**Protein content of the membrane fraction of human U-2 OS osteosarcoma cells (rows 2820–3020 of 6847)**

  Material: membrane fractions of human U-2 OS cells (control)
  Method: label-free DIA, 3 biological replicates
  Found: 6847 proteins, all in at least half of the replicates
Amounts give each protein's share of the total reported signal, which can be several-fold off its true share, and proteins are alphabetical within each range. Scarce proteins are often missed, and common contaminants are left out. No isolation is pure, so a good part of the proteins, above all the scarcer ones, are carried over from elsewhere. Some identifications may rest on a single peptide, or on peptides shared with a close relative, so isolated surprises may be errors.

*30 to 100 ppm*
  ABCC1 (Multidrug resistance-associated protein 1)	usual location: cell membrane and basolateral cell membrane
  ABHD14B (Putative protein-lysine deacylase ABHD14B)	usual location: cytoplasm and nucleus
  ACAD8 (Isobutyryl-CoA dehydrogenase, mitochondrial)	usual location: mitochondrion
  ACP6 (Lysophosphatidic acid phosphatase type 6)	usual location: mitochondrion
  AGTRAP (Type-1 angiotensin II receptor-associated protein)	usual location: endoplasmic reticulum and Golgi
  AKAP12 (A-kinase anchor protein 12)	usual location: cytoplasm and cell cortex
  AKT1S1 (Proline-rich AKT1 substrate 1)	usual location: cytoplasm and cytosol
  ALDH1A1 (Aldehyde dehydrogenase 1A1)	usual location: cytoplasm and cytosol
  ANKLE2 (Ankyrin repeat and LEM domain-containing protein 2)	usual location: endoplasmic reticulum
  APEH (Acylamino-acid-releasing enzyme)	usual location: cytoplasm
  ARMH3 (Armadillo-like helical domain-containing protein 3)	usual location: Golgi and cytoplasm
  ASH2L (Set1/Ash2 histone methyltransferase complex subunit ASH2)	usual location: nucleus
  ATP7A (Copper-transporting ATPase 1)	usual location: Golgi and cell membrane
  BCLAF1 (Bcl-2-associated transcription factor 1)	usual location: cytoplasm and nucleus
  BOLA3 (BolA-like protein 3)	usual location: mitochondrion
  CARS2 (Probable cysteine--tRNA ligase, mitochondrial)	usual location: mitochondrion
  CCNYL1 (Cyclin-Y-like protein 1)	usual location: cell membrane
  CDC73 (Parafibromin)	usual location: nucleus
  CEP43 (Centrosomal protein 43)	usual location: cytoplasm and cytoskeleton
  CHAMP1 (Chromosome alignment-maintaining phosphoprotein 1)	usual location: nucleus and chromosome
  CKB (Creatine kinase B-type)	usual location: cytoplasm and cytosol
  COA6 (Cytochrome c oxidase assembly factor 6 homolog)	usual location: mitochondrion
  CPNE1 (Copine-1)	usual location: nucleus and cytoplasm
  CPNE8 (Copine-8)
  CRELD1 (Protein disulfide isomerase CRELD1)	usual location: membrane
  CRMP1 (Dihydropyrimidinase-related protein 1)	usual location: cytoplasm and cytoskeleton
  CUL5 (Cullin-5)	usual location: nucleus
  DBT (Lipoamide acyltransferase component of branched-chain alpha-keto acid dehydrogenase complex, mitochondrial)	usual location: mitochondrion
  DDX24 (ATP-dependent RNA helicase DDX24)	usual location: cytoplasm and nucleus
  DIMT1 (Dimethyladenosine transferase)	usual location: nucleus and nucleoplasm
  DNAJB2 (DnaJ homolog subfamily B member 2)	usual location: cytoplasm and nucleus
  DNLZ (DNL-type zinc finger protein)	usual location: mitochondrion
  DPYSL2 (Dihydropyrimidinase-related protein 2)	usual location: cytoplasm and cytosol
  DYM (Dymeclin)	usual location: cytoplasm and Golgi
  DYSF (Dysferlin)	usual location: cell membrane and sarcolemma
  ECSIT (Evolutionarily conserved signaling intermediate in Toll pathway, mitochondrial)	usual location: cytoplasm and nucleus
  EHD2 (EH domain-containing protein 2)	usual location: cell membrane and membrane
  EIF2S2 (Eukaryotic translation initiation factor 2 subunit 2)	usual location: cytoplasm and cytosol
  ELFN2 (Protein phosphatase 1 regulatory subunit 29)	usual location: membrane
  ELOVL1 (Very long chain fatty acid elongase 1)	usual location: endoplasmic reticulum
  ENDOD1 (Endonuclease domain-containing 1 protein)	usual location: secreted
  ENOPH1 (Enolase-phosphatase E1)	usual location: cytoplasm and nucleus
  ERC1 (ELKS/Rab6-interacting/CAST family member 1)	usual location: cytoplasm and cytoskeleton
  EXOSC8 (Exosome complex component RRP43)	usual location: cytoplasm and nucleus
  FDPS (Farnesyl pyrophosphate synthase)	usual location: cytoplasm
  FIG4 (Polyphosphoinositide phosphatase)	usual location: endosome membrane
  FLAD1 (FAD synthase)	usual location: mitochondrion and cytoplasm
  FMC1 (Protein FMC1 homolog)	usual location: mitochondrion
  FUCA1 (Tissue alpha-L-fucosidase)	usual location: lysosome
  FUNDC1 (FUN14 domain-containing protein 1)	usual location: mitochondrion
  G3BP2 (Ras GTPase-activating protein-binding protein 2)	usual location: cytoplasm and stress granule
  GABARAPL2 (Gamma-aminobutyric acid receptor-associated protein-like 2)	usual location: cytoplasmic vesicle and autophagosome
  GAS6 (Growth arrest-specific protein 6)	usual location: secreted
  GATAD2B (Transcriptional repressor p66-beta)	usual location: nucleus and chromosome
  GEMIN2 (Gem-associated protein 2)	usual location: nucleus and gem
  GIT1 (ARF GTPase-activating protein GIT1)	usual location: cytoplasm and synapse
  GOLGA5 (Golgin subfamily A member 5)	usual location: Golgi
  GORASP2 (Golgi reassembly-stacking protein 2)	usual location: Golgi and endoplasmic reticulum
  GRB2 (Growth factor receptor-bound protein 2)	usual location: nucleus and cytoplasm
  GSK3B (Glycogen synthase kinase-3 beta)	usual location: cytoplasm and nucleus
  GSPT1 (Eukaryotic peptide chain release factor GTP-binding subunit ERF3A)
  GTF2A1 (Transcription initiation factor IIA subunit 1)	usual location: nucleus
  GTF2H4 (General transcription factor IIH subunit 4)	usual location: nucleus
  GUK1 (Guanylate kinase)	usual location: photoreceptor inner segment and cytoplasm
  H6PD (GDH/6PGL endoplasmic bifunctional protein)	usual location: endoplasmic reticulum
  HSPG2 (Basement membrane-specific heparan sulfate proteoglycan core protein)	usual location: secreted and extracellular space
  IDE (Insulin-degrading enzyme)	usual location: cytoplasm and cytosol
  IER3 (Radiation-inducible immediate-early gene IEX-1)	usual location: membrane
  IFT20 (Intraflagellar transport protein 20 homolog)	usual location: Golgi and cytoplasm
  IMMP2L (Mitochondrial inner membrane protease subunit 2)	usual location: mitochondrion
  IMPA1 (Inositol monophosphatase 1)	usual location: cytoplasm
  IPO9 (Importin-9)	usual location: cytoplasm and nucleus
  KCTD5 (BTB/POZ domain-containing protein KCTD5)	usual location: cytoplasm and cytosol
  L1RE1 (LINE-1 retrotransposable element ORF1 protein)	usual location: nucleus and nucleolus
  LAT2 (Linker for activation of T-cells family member 2)	usual location: cell membrane
  LLGL1 (Lethal(2) giant larvae protein homolog 1)	usual location: early endosome membrane and Golgi
  LMNB2 (Lamin-B2)	usual location: nucleus
  LONP2 (Lon protease homolog 2, peroxisomal)	usual location: peroxisome
  LOXL2 (Lysyl oxidase homolog 2)	usual location: secreted and extracellular space
  LOXL4 (Lysyl oxidase homolog 4)	usual location: secreted and extracellular space
  LTA4H (Leukotriene A-4 hydrolase)	usual location: cytoplasm
  MAN1A2 (Mannosyl-oligosaccharide 1,2-alpha-mannosidase IB)	usual location: Golgi
  MAU2 (MAU2 chromatid cohesion factor homolog)	usual location: nucleus and nucleoplasm
  MCL1 (Induced myeloid leukemia cell differentiation protein Mcl-1)	usual location: membrane and cytoplasm
  MCRIP1 (Mapk-regulated corepressor-interacting protein 1)	usual location: nucleus and cytoplasm
  MEAK7 (MTOR-associated protein MEAK7)	usual location: membrane and cytoplasm
  MECR (Enoyl-[acyl-carrier-protein] reductase, mitochondrial)	usual location: mitochondrion and cytoplasm
  MED24 (Mediator of RNA polymerase II transcription subunit 24)	usual location: nucleus
  MOB1B (MOB kinase activator 1B)	usual location: cytoplasm and nucleus
  MOCS1 (Molybdenum cofactor biosynthesis protein 1)
  MRGBP (MRG/MORF4L-binding protein)	usual location: nucleus
  MRPL32 (Large ribosomal subunit protein bL32m)	usual location: mitochondrion
  MRPL35 (Large ribosomal subunit protein bL35m)	usual location: mitochondrion
  MRPL51 (Large ribosomal subunit protein mL51)	usual location: mitochondrion
  MT-ND4 (NADH-ubiquinone oxidoreductase chain 4)	usual location: mitochondrion
  NAA50 (N-alpha-acetyltransferase 50)	usual location: cytoplasm and nucleus
  NACC1 (Nucleus accumbens-associated protein 1)	usual location: nucleus and cytoplasm
  NCBP2AS2 (Protein NCBP2AS2)
  NCKAP1 (Nck-associated protein 1)	usual location: cell membrane and cell projection
  NCOA5 (Nuclear receptor coactivator 5)	usual location: nucleus
  NDST1 (Bifunctional heparan sulfate N-deacetylase/N-sulfotransferase 1)	usual location: Golgi
  NDUFB9 (NADH dehydrogenase [ubiquinone] 1 beta subcomplex subunit 9)	usual location: mitochondrion
  NECAP2 (Adaptin ear-binding coat-associated protein 2)	usual location: cytoplasmic vesicle and clathrin-coated vesicle membrane
  NHP2 (H/ACA ribonucleoprotein complex subunit 2)	usual location: nucleus and nucleolus
  NOL12 (Nucleolar protein 12)	usual location: nucleus and nucleolus
  NRAP (Nebulin-related-anchoring protein)
  NTMT1 (N-terminal Xaa-Pro-Lys N-methyltransferase 1)	usual location: nucleus
  NTPCR (Cancer-related nucleoside-triphosphatase)
  NUBPL (Iron-sulfur cluster transfer protein NUBPL)	usual location: mitochondrion
  NUDC (Nuclear migration protein nudC)	usual location: cytoplasm and cytoskeleton
  OGFOD1 (Prolyl 3-hydroxylase OGFOD1)	usual location: cytoplasm and nucleus
  OR5C1 (Olfactory receptor 5C1)	usual location: cell membrane
  PAFAH1B2 (Platelet-activating factor acetylhydrolase IB subunit alpha2)	usual location: cytoplasm
  PAIP1 (Polyadenylate-binding protein-interacting protein 1)	usual location: cytoplasm
  PARL (Presenilin-associated rhomboid-like protein, mitochondrial)	usual location: mitochondrion and nucleus
  PBK (Lymphokine-activated killer T-cell-originated protein kinase)
  PCID2 (PCI domain-containing protein 2)	usual location: cytoplasm and nucleus
  PEA15 (Astrocytic phosphoprotein PEA-15)	usual location: cytoplasm
  PELO (Protein pelota homolog)	usual location: cytoplasm
  PGM1 (Phosphoglucomutase-1)	usual location: cytoplasm
  PGM2L1 (Glucose 1,6-bisphosphate synthase)	usual location: cytoplasm and cytosol
  PGM5 (Phosphoglucomutase-like protein 5)	usual location: cell junction and adherens junction
  PHAX (Phosphorylated adapter RNA export protein)	usual location: nucleus and nucleoplasm
  PHF3 (PHD finger protein 3)
  PIK3C2A (Phosphatidylinositol 4-phosphate 3-kinase C2 domain-containing subunit alpha)	usual location: cell membrane and cytoplasmic vesicle
  PKN1 (Serine/threonine-protein kinase N1)	usual location: cytoplasm and nucleus
  PLXNA1 (Plexin-A1)	usual location: cell membrane
  POLG (DNA polymerase subunit gamma-1)	usual location: mitochondrion
  PPID (Peptidyl-prolyl cis-trans isomerase D)	usual location: cytoplasm and nucleus
  PPP1R12A (Protein phosphatase 1 regulatory subunit 12A)	usual location: cytoplasm and cytoskeleton
  PRKAB1 (5'-AMP-activated protein kinase subunit beta-1)
  PRPSAP2 (Phosphoribosyl pyrophosphate synthase-associated protein 2)
  PRXL2C (Peroxiredoxin-like 2C)
  PSENEN (Gamma-secretase subunit PEN-2)	usual location: endoplasmic reticulum and Golgi
  PSMD7 (26S proteasome non-ATPase regulatory subunit 7)
  PSME1 (Proteasome activator complex subunit 1)
  PTPN11 (Tyrosine-protein phosphatase non-receptor type 11)	usual location: cytoplasm and nucleus
  PURA (Transcriptional activator protein Pur-alpha)	usual location: nucleus
  PURB (Transcriptional regulator protein Pur-beta)	usual location: nucleus
  RAB36 (Ras-related protein Rab-36)	usual location: Golgi
  RANBP6 (Ran-binding protein 6)	usual location: cytoplasm and nucleus
  RBM10 (RNA-binding protein 10)	usual location: nucleus
  RBM12B (RNA-binding protein 12B)
  RCBTB2 (RCC1 and BTB domain-containing protein 2)	usual location: cytoplasmic vesicle and secretory vesicle
  RCC1L (RCC1-like G exchanging factor-like protein)	usual location: mitochondrion
  RFC5 (Replication factor C subunit 5)	usual location: nucleus
  RPF1 (Ribosome production factor 1)	usual location: nucleus and nucleolus
  RPP25L (Ribonuclease P protein subunit p25-like protein)	usual location: nucleus
  RPS19BP1 (Active regulator of SIRT1)	usual location: nucleus and nucleolus
  RRM1 (Ribonucleoside-diphosphate reductase large subunit)	usual location: cytoplasm
  RSPRY1 (RING finger and SPRY domain-containing protein 1)	usual location: secreted
  RUSF1 (RUS family member 1)	usual location: membrane
  SCAMP1 (Secretory carrier-associated membrane protein 1)	usual location: Golgi and recycling endosome membrane
  SCD5 (Stearoyl-CoA desaturase 5)	usual location: endoplasmic reticulum
  SCPEP1 (Retinoid-inducible serine carboxypeptidase)	usual location: secreted
  SDC4 (Syndecan-4)	usual location: membrane and secreted
  SEC62 (Translocation protein SEC62)	usual location: endoplasmic reticulum
  SEMA3C (Semaphorin-3C)	usual location: secreted
  SERINC1 (Serine incorporator 1)	usual location: endoplasmic reticulum
  SHC1 (SHC-transforming protein 1)	usual location: cytoplasm and cell junction
  SLC12A4 (Solute carrier family 12 member 4)	usual location: cell membrane
  SLC25A17 (Peroxisomal membrane protein PMP34)	usual location: cytoplasm and peroxisome
  SLC25A22 (Mitochondrial glutamate carrier 1)	usual location: mitochondrion
  SLC25A40 (Mitochondrial glutathione transporter SLC25A40)	usual location: mitochondrion
  SLC35B1 (Solute carrier family 35 member B1)	usual location: endoplasmic reticulum
  SLC4A7 (Sodium bicarbonate cotransporter 3)	usual location: basolateral cell membrane and apical cell membrane
  SMG9 (Nonsense-mediated mRNA decay factor SMG9)
  SNX4 (Sorting nexin-4)	usual location: early endosome membrane
  SNX9 (Sorting nexin-9)	usual location: cytoplasmic vesicle membrane and cell membrane
  SPPL2A (Signal peptide peptidase-like 2A)	usual location: late endosome membrane and lysosome
  SRPK2 (SRSF protein kinase 2)	usual location: cytoplasm and nucleus
  STAM2 (Signal transducing adapter molecule 2)	usual location: cytoplasm and early endosome membrane
  STAT1 (Signal transducer and activator of transcription 1-alpha/beta)	usual location: cytoplasm and nucleus
  STK11IP (Serine/threonine-protein kinase 11-interacting protein)	usual location: cytoplasm
  TALDO1 (Transaldolase)	usual location: nucleus and cytoplasm
  TASOR (Protein TASOR)	usual location: nucleus and chromosome
  TBC1D24 (TBC1 domain family member 24)	usual location: cell membrane and cytoplasm
  TBL2 (Transducin beta-like protein 2)
  TCF25 (Ribosome quality control complex subunit TCF25)	usual location: nucleus and cytoplasm
  TERF1 (Telomeric repeat-binding factor 1)	usual location: nucleus and cytoplasm
  TFIP11 (Tuftelin-interacting protein 11)	usual location: cytoplasm and nucleus
  THOC5 (THO complex subunit 5)	usual location: nucleus and cytoplasm
  TMEM120A (Transmembrane protein 120A)	usual location: cell membrane and nucleus
  TMEM147 (BOS complex subunit TMEM147)	usual location: endoplasmic reticulum and nucleus
  TMEM205 (Transmembrane protein 205)	usual location: membrane
  TP53BP1 (TP53-binding protein 1)	usual location: nucleus and chromosome
  TPM4 (Tropomyosin alpha-4 chain)	usual location: cytoplasm and cytoskeleton
  TPX2 (Targeting protein for Xklp2)	usual location: nucleus and cytoplasm
  TRMT5 (tRNA (guanine(37)-N(1))-methyltransferase)	usual location: mitochondrion and nucleus
  TTC7A (Tetratricopeptide repeat protein 7A)	usual location: cytoplasm and cell membrane
  TXNDC15 (Thioredoxin domain-containing protein 15)	usual location: cell projection and cilium membrane
  UBE4B (Ubiquitin conjugation factor E4 B)	usual location: cytoplasm and nucleus
  UBTD2 (Ubiquitin domain-containing protein 2)	usual location: cytoplasm
  UNC13D (Protein unc-13 homolog D)	usual location: cytoplasm and membrane
  UPP1 (Uridine phosphorylase 1)
  VASP (Vasodilator-stimulated phosphoprotein)	usual location: cytoplasm and cytoskeleton
  WTAP (Pre-mRNA-splicing regulator WTAP)	usual location: nucleus and nucleoplasm
  XPO4 (Exportin-4)	usual location: cytoplasm and nucleus
  ZFR (Zinc finger RNA-binding protein)	usual location: nucleus and cytoplasm
  ZMYM3 (Zinc finger MYM-type protein 3)	usual location: nucleus
  ZNF281 (Zinc finger protein 281)	usual location: nucleus